XP_025003927.1, CYFIP-related Rac1 interactor B isoform X3, Gallus gallus

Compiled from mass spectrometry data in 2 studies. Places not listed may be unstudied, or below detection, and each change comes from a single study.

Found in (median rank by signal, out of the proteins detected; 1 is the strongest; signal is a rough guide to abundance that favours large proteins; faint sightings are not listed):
DF-1 cells [rank 690 of 2800 (1 study)]
DF-1 cells (Gallus gallus with Infectious bursal disease virus) [rank 870 of 2900 (1 study)]
upper beak epithelium [rank 810 of 1500 (1 study)]
egg tooth [rank 900 of 1400 (1 study)]